Title: Secretomes of human dermal versus adipose-derived mesenchymal stromal cells

Mesenchymal stromal cells were isolated from the dermis and from subcutaneous fat of abdominoplasty patients and grown under the same conditions. Each cell type was kept for 48 hours in serum-free medium, and the conditioned media were concentrated and compared. Both cell types secrete broadly similar extracellular matrix programmes, so differences point to source-specific signalling and remodelling factors.

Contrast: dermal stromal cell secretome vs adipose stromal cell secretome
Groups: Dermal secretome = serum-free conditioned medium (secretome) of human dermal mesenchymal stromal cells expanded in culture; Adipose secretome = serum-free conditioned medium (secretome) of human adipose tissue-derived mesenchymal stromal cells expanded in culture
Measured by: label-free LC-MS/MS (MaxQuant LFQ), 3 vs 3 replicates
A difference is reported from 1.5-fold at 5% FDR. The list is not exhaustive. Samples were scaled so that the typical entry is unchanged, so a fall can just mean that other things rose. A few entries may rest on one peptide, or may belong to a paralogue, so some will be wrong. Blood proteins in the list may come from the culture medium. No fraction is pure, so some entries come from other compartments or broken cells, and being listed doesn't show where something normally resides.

Of 822 proteins tested, none was higher and 9 lower in “Dermal secretome” than in “Adipose secretome”.

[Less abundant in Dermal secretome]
Symbol	Name	Fold change	Replicates agreeing
MMP9	Matrix metalloproteinase-9	230-fold	3/3
SFRP4	Secreted frizzled-related protein 4	77-fold	2/2
CHI3L1	Chitinase-3-like protein 1	57-fold	3/3
COL15A1	Collagen alpha-1(XV) chain	27-fold	3/3
ABI3BP	Target of Nesh-SH3	16-fold	3/3
FNDC1	Fibronectin type III domain-containing protein 1	15-fold	3/3
CRLF1	Cytokine receptor-like factor 1	12-fold	3/3
CA12	Carbonic anhydrase 12	12-fold	3/3
EPDR1	Mammalian ependymin-related protein 1	8.6-fold	3/3

All nine proteins listed are lower in the dermal secretome. These include MMP9, the Wnt antagonist SFRP4, chitinase-3-like protein 1, collagen XV and ABI3BP, so adipose-derived cells release more of several matrix-remodelling and Wnt-modulating factors. Replicates of the dermal secretome agree less closely with each other than those of the adipose secretome.